## Dmel\CG7806 LD42916p in Drosophila melanogaster [Q9VLP5]

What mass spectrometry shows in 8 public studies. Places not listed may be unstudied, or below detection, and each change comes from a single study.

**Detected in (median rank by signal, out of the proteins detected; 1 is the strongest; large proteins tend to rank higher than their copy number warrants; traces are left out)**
prepupa	#1500 of 6900 (1 study)
midgut	#930 of 1900 (2 studies, 590 to 1300)
S2R+ cells	#2000 of 4200 (1 study)
larva	#2200 of 5000 (1 study)
testis	#3200 of 5700 (1 study)
head	#3700 of 6200 (2 studies, 3600 to 3800)

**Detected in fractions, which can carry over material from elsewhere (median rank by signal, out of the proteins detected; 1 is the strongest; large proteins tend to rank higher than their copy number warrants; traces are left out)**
Kc167 cells, nucleus	#920 of 3600 (1 study)